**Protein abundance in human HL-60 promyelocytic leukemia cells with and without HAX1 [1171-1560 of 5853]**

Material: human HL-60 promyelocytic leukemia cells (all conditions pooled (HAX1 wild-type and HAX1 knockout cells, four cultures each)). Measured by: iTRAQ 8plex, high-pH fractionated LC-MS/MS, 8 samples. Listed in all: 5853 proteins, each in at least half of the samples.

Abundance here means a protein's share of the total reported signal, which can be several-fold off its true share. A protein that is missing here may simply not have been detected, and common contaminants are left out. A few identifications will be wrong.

Rank,Gene name,Amount (ppm)
1171,ELP3,230
1172,CCDC47,230
1173,PITPNA,230
1174,UBE4B,230
1175,PPID,230
1176,ARPC3,230
1177,SNX2,230
1178,AP2A2,230
1179,EPB41L2,230
1180,OGFR,230
1181,EIF2B3,230
1182,RBM10,230
1183,G6PD,230
1184,NCAPD3,230
1185,TAB1,230
1186,DDOST,230
1187,VAT1,230
1188,RPS25,230
1189,EED,230
1190,STXBP2,230
1191,SKIC8,230
1192,SEC23B,230
1193,FDFT1,230
1194,CHCHD3,230
1195,UBE3A,230
1196,ILK,230
1197,NUFIP2,230
1198,PALM2AKAP2,230
1199,KIF4A,230
1200,CDC40,230
1201,PLAA,230
1202,RPS16,230
1203,GTF3C3,230
1204,SF3A2,230
1205,PDE12,230
1206,PPP6C,230
1207,DAP3,230
1208,PSMD7,230
1209,NOC4L,230
1210,NUP85,230
1211,USP39,230
1212,ETFA,220
1213,GSTK1,220
1214,GRWD1,220
1215,SLC25A12,220
1216,RAD50,220
1217,THYN1,220
1218,CUL5,220
1219,HEXA,220
1220,GNPDA1,220
1221,ERLIN1,220
1222,CDC42,220
1223,NSUN5,220
1224,VTA1,220
1225,TIPRL,220
1226,NUTF2,220
1227,NDUFA9,220
1228,NDUFS2,220
1229,SEPTIN6,220
1230,RTF1,220
1231,ZW10,220
1232,ZNF598,220
1233,SPART,220
1234,DHX33,220
1235,COLGALT1,220
1236,NCF4,220
1237,ALYREF,220
1238,BPTF,220
1239,UTP18,220
1240,LRRC47,220
1241,XPO4,220
1242,POLR3A,220
1243,RBM4,220
1244,SSR1,220
1245,TRNT1,220
1246,FAF1,220
1247,CAB39,220
1248,RIC8A,220
1249,EIF2B1,220
1250,TBC1D4,220
1251,CUL2,220
1252,NUP88,220
1253,STRBP,220
1254,SMS,220
1255,CTR9,220
1256,USP11,220
1257,PRPF3,220
1258,PPME1,220
1259,WNK1,220
1260,UBE2I,220
1261,MRPS27,220
1262,TAOK3,220
1263,RNASEH2B,220
1264,BSG,220
1265,CRKL,220
1266,SERPINB1,220
1267,VAC14,220
1268,NOB1,220
1269,APMAP,220
1270,CBX5,220
1271,SAMD9,220
1272,NELFCD,220
1273,FAM120A,220
1274,SUCLG2,220
1275,RPL36,220
1276,UCHL3,220
1277,NCKAP1L,220
1278,CSTF2T,220
1279,UTRN,210
1280,RPL21,210
1281,TYMS,210
1282,PSMD4,210
1283,PRIM2,210
1284,ALDH9A1,210
1285,UBE2O,210
1286,ERCC2,210
1287,HDAC2,210
1288,C9orf78,210
1289,ELOC,210
1290,DDX51,210
1291,PALS2,210
1292,ATM,210
1293,RAE1,210
1294,IKZF1,210
1295,INTS13,210
1296,YTHDF2,210
1297,KHDRBS1,210
1298,TSFM,210
1299,SPAG5,210
1300,ACSL3,210
1301,RB1,210
1302,IDH3B,210
1303,ZEB2,210
1304,EMG1,210
1305,DHX8,210
1306,TMX3,210
1307,PRKCB,210
1308,NAPA,210
1309,DTYMK,210
1310,CSTF3,210
1311,PPP2R2A,210
1312,TERF2IP,210
1313,ATP5PB,210
1314,HADH,210
1315,CPSF6,210
1316,OGA,210
1317,ANAPC5,210
1318,NAXE,210
1319,PPIH,210
1320,AP3M1,210
1321,NMD3,210
1322,LRBA,210
1323,RSBN1L,210
1324,FKBP1A,210
1325,NPLOC4,210
1326,METAP1,210
1327,STOML2,210
1328,CAPG,210
1329,TELO2,210
1330,ABCF3,210
1331,PM20D2,210
1332,NANS,210
1333,NQO1,210
1334,EWSR1,210
1335,ABCB10,210
1336,CDC37,210
1337,AKR1A1,210
1338,CHERP,210
1339,SARNP,210
1340,CFAP298,210
1341,GALNT7,210
1342,EP400,210
1343,UBR5,210
1344,CPOX,210
1345,CEP170,210
1346,RPL34,210
1347,ECH1,210
1348,MAP1S,210
1349,CMPK1,210
1350,POFUT1,210
1351,SMARCD1,210
1352,SCP2,210
1353,PRKAR2A,210
1354,PDHB,210
1355,DICER1,210
1356,CIP2A,210
1357,RPS27,210
1358,SUPV3L1,210
1359,UBR2,210
1360,SYNE3,210
1361,EML4,210
1362,SCAF8,210
1363,BTAF1,210
1364,ANXA11,210
1365,DCTN2,210
1366,DCAF7,210
1367,HSD17B11,200
1368,ATP13A1,200
1369,SKIC2,200
1370,TOR1AIP1,200
1371,RPLP1,200
1372,IRF2BP2,200
1373,CPNE1,200
1374,AGK,200
1375,EHMT1,200
1376,DHODH,200
1377,CCDC86,200
1378,UBA3,200
1379,NKRF,200
1380,PRPS2,200
1381,RPL38,200
1382,CMTR1,200
1383,RFC5,200
1384,RPRD2,200
1385,LSG1,200
1386,GORASP2,200
1387,ELP2,200
1388,BCAP31,200
1389,RFC4,200
1390,PPIG,200
1391,PABPC4,200
1392,GSTM3,200
1393,FIP1L1,200
1394,TPD52L2,200
1395,AIMP2,200
1396,SAP18,200
1397,UBQLN4,200
1398,RIOK1,200
1399,SARS2,200
1400,WDFY4,200
1401,TBCB,200
1402,EXOC7,200
1403,GPATCH4,200
1404,PELP1,200
1405,NAA50,200
1406,SRP14,200
1407,DBN1,200
1408,EIF2B4,200
1409,PSMB2,200
1410,DPP9,200
1411,CDK6,200
1412,PSMB1,200
1413,NCAPG2,200
1414,IMPDH1,200
1415,RANBP3,200
1416,DEF6,200
1417,PIGT,200
1418,CHAF1A,200
1419,GGCT,200
1420,BOD1L1,200
1421,RPS20,200
1422,TXLNA,200
1423,SMARCB1,200
1424,VWA8,200
1425,DSTN,200
1426,RPF2,200
1427,BCCIP,200
1428,SARS1,200
1429,U2AF1,200
1430,LYAR,200
1431,RBM34,200
1432,UQCRC1,200
1433,SNW1,200
1434,USP8,200
1435,GNAS,200
1436,TRMT6,200
1437,PXK,200
1438,GNL2,200
1439,PWP1,200
1440,PFKM,200
1441,SBDS,190
1442,TRIM24,190
1443,CD2AP,190
1444,INTS4,190
1445,NIP7,190
1446,AIP,190
1447,SRSF10,190
1448,UBE2K,190
1449,WDR70,190
1450,TMEM33,190
1451,DDX56,190
1452,TERF2,190
1453,KPNA6,190
1454,GPT2,190
1455,GPKOW,190
1456,MRPL11,190
1457,ARHGAP15,190
1458,PAK1IP1,190
1459,NOSIP,190
1460,TBCA,190
1461,HSD17B12,190
1462,PUM1,190
1463,SDAD1,190
1464,NFKB1,190
1465,BANF1,190
1466,COX5A,190
1467,SMARCE1,190
1468,TUBG1/TUBG2,190
1469,PCNP,190
1470,PCK2,190
1471,DDX52,190
1472,VASP,190
1473,ERH,190
1474,PLXNB2,190
1475,TPM4,190
1476,RALA,190
1477,GLB1,190
1478,MAGEB2,190
1479,DYNC1I2,190
1480,DDX20,190
1481,HELZ,190
1482,MAPRE1,190
1483,GOLGA3,190
1484,TRIP13,190
1485,GPX1,190
1486,GTF2F2,190
1487,ZPR1,190
1488,POLR2H,190
1489,OSBP,190
1490,FOXK1,190
1491,DFFA,190
1492,STK10,190
1493,NUCB2,190
1494,AHCYL1,190
1495,ROCK2,190
1496,CHD1L,190
1497,UBR7,190
1498,ATP5PF,190
1499,RNASEH2A,190
1500,RTN4,190
1501,COPS3,190
1502,FMNL1,190
1503,NT5C3A,190
1504,MTHFD2,190
1505,BPNT1,190
1506,CLTA,190
1507,TRIP6,190
1508,SEC22B,190
1509,UBQLN1,190
1510,GLOD4,190
1511,ARHGAP45,180
1512,XRCC1,180
1513,FANCD2,180
1514,ACOX1,180
1515,SETD3,180
1516,ZC3H15,180
1517,TRMT2A,180
1518,JPT1,180
1519,UQCRFS1/UQCRFS1P1,180
1520,EIF4G3,180
1521,NUP37,180
1522,PRMT3,180
1523,PGP,180
1524,NSD2,180
1525,RBM15,180
1526,WDR5,180
1527,EPS15,180
1528,MORF4L1,180
1529,POLA2,180
1530,SRPK1,180
1531,PRIM1,180
1532,CAPN2,180
1533,PTCD3,180
1534,MEPCE,180
1535,YLPM1,180
1536,PPFIA1,180
1537,EDC3,180
1538,DST,180
1539,DNAJB1,180
1540,ABCC4,180
1541,SLC35B2,180
1542,PIK3C3,180
1543,MPHOSPH10,180
1544,RAB11B,180
1545,HMGA1,180
1546,VPS4B,180
1547,MAT2B,180
1548,SNX6,180
1549,PFDN5,180
1550,DNAAF10,180
1551,ERCC6L,180
1552,SEPTIN7,180
1553,NVL,180
1554,POP1,180
1555,WDR77,180
1556,EHD4,180
1557,RAB8A,180
1558,LEMD3,180
1559,CHEK1,180
1560,TTF2,180